Title: Rattus norvegicus Nek3 Serine/threonine-protein kinase Nek3

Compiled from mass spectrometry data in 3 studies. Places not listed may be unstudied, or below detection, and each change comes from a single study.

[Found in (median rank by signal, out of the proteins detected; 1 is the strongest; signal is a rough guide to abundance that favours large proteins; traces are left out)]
spinal cord — rank 3500 of 6900 (2 studies, 2500 to 4400)
INS-1E cells — rank 6700 of 10000 (1 study)

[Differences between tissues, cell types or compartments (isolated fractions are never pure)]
cytoplasm vs total lysate — Rattus norvegicus INS-1E cells — 1.9x higher (n=3)